PWWP domain-containing protein 2A (Pwwp2a) in Mus musculus

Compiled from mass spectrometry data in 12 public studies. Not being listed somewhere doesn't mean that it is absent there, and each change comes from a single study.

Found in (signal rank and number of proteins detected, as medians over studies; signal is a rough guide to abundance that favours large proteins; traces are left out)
- MIN6 cells  no. 2400 of 8300 (1 study)
- retina  no. 3100 of 5800 (1 study)
- embryo head  no. 4500 of 7400 (1 study)
- kidney  no. 4500 of 6800 (1 study)
- microglia  no. 4800 of 7200 (2 studies, 4700 to 4900)

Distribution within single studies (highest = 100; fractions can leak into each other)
- fractions of neural stem cells: nucleus 100, whole 19, cytosol 13

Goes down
- splenic CD23+ B cells from mice, purified and stimulated in vitro | TLR9 ligand added vs none, in wild-type B cells stimulated with anti-IgM and anti-CD40 | 1.6× (n=4)
- splenic CD23+ B cells from mice, purified and stimulated in vitro | TLR9 ligand added vs none, in Rock1 knockout B cells stimulated with anti-IgM and anti-CD40 | 1.4× (n=4)
- EpCAM+ colonic epithelial cells sorted from distal colon of C57BL/6 mice | C. rodentium-attached vs non-attached cells, wild-type infection at 6 dpi | 1.8× (n=3)
- mouse EPP2 pancreatic cancer cells with doxycycline-induced Cas9 | Elp3 knockout vs control, both with 50 nM rapamycin | 1.5× (n=5)
- cultured primary mouse mast cells | IgE and IL-33 vs untreated | 1.9× (n=4)
- cultured primary mouse mast cells | IgE, IL-4 and IL-33 vs untreated | 2.4× (n=4)

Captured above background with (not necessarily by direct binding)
- anti-GFP pull-downs from nuclear extracts of mouse E14 embryonic stem cells | Mta2-GFP pull-down vs untagged control pull-down | quantified only in Mta2 bait (n=3, technical repeats)
- anti-GFP pull-downs from nuclear extracts of mouse E14 embryonic stem cells | Mta2-GFP pull-down vs untagged control pull-down, both after Mbd3 deletion | quantified only in Mta2 bait Mbd3 deleted (n=3, technical repeats)
- anti-FLAG pull-downs from nuclear extracts of mouse E14 embryonic stem cells | Mta3-FLAG pull-down vs untagged control pull-down | quantified only in Mta3 bait (n=3, technical repeats)
- anti-FLAG pull-downs from nuclear extracts of mouse E14 embryonic stem cells | Mta3-FLAG pull-down vs untagged control pull-down, both after Mbd3 deletion | quantified only in Mta3 bait Mbd3 deleted (n=3, technical repeats)

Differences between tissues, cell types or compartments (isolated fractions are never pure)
- mouse neural stem cells | nucleus vs whole cell input | 5.1× higher (n=4)
- mouse neural stem cells | nucleus vs cytosol | 7.2× higher (n=4)